## Pseudomonas phage phiKZ Q8SCR7 – PHIKZ245

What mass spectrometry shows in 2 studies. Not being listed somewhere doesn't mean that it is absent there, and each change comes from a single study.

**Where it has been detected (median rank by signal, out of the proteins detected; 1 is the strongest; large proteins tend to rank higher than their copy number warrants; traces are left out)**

cultured cells (Pseudomonas aeruginosa with Pseudomonas phage phiKZ)	#1400 of 3000 (2 studies, 750 to 2100)

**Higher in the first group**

Pseudomonas aeruginosa cells grown in culture | phiKZ infection (5 min) vs uninfected, without Juk | 6x (n=3)

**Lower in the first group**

Pseudomonas aeruginosa cells grown in culture | Juk-expressing vs Juk-lacking cells, both infected with phiKZ for 5 min | 4x (n=3)